## MED16, Mediator of RNA polymerase II transcription subunit 16, Gallus gallus

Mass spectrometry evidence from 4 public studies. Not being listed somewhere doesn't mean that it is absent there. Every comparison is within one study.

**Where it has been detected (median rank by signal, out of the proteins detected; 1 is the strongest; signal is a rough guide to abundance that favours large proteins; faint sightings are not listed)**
- bursa of Fabricius (Gallus gallus with Reticuloendotheliosis virus)  #1900 of 5600 (1 study)
- DT40 cells  #2800 of 6100 (1 study)
- chondrogenic micromass culture  #3500 of 5900 (1 study)

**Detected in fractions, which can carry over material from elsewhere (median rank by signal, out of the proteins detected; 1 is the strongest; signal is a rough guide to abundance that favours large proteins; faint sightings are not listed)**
- DT40 cells, chromatin  #970 of 4200 (1 study)

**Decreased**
- day 15 vs day 1 of chondrogenic culture [chondrogenic micromass cultures from chicken embryonic limb bud chondroprogenitor cells]: 2.4× (n=3)